Small nuclear ribonucleoprotein Sm D2 (SMD2) in Saccharomyces cerevisiae [Q06217]

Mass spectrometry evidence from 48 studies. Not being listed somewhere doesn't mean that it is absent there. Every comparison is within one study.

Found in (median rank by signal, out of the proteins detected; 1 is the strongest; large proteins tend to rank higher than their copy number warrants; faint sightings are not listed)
- cultured cells — no. 1700 of 3700 (43 studies, middle half 1400 to 2100)
- meiotic cells — no. 1800 of 2600 (1 study)

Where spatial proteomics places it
- nucleus — yeast cells

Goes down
- Saccharomyces cerevisiae chemostat cultures at dilution rate 0.2 per hour | nitrogen limitation (C/N 50) vs carbon limitation | 1.4× (n=2)
- BY4741 yeast cells | NatA catalytic subunit (naa10) knockout vs wild type, both in synthetic complete medium at 30 °C | 3.9× (n=4)

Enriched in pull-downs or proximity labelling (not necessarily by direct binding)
- anti-HA pull-downs from Saccharomyces cerevisiae cell lysates | HA-PUB1 WT pull-down vs background control pull-down | 3.8× (n=5)
- TAP pull-downs from Saccharomyces cerevisiae BY4741 cells grown in YPD | Prp43-TAP pull-down vs untagged control pull-down | 13× (n=4)
- anti-FLAG pull-downs from Saccharomyces cerevisiae cells | FLAG-tagged Jlp2 pull-down vs HA-tagged Jlp2 control | 6.3× (n=4)